== Bacillithiol biosynthesis deacetylase BshB2 (SAUSA300_0552) in Staphylococcus aureus [A0A0H2XIE3] ==

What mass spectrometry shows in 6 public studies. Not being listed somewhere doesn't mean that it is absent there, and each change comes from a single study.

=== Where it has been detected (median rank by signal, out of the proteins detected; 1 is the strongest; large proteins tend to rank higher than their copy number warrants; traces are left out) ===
* cultured cells | #690 of 1500 (5 studies, 420 to 800)

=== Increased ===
* 500 µM 2,2-dipyridyl (6 h) vs untreated, in Staphylococcus aureus USA300 LAC wild-type cells grown in TSB: 1.8× (n=3)
* 6 µM L15 (5 h) vs DMSO, in Staphylococcus aureus USA300 Lac (JE2) cells: 1.9× (n=4)

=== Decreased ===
* growth in milk vs growth on BHI, in Staphylococcus aureus JE2 (MRSA) cultures grown on agar: 2.3× (n=5)
* growth in milk vs growth on bovine serum, in Staphylococcus aureus JE2 (MRSA) cultures grown on agar: 2.6× (n=5)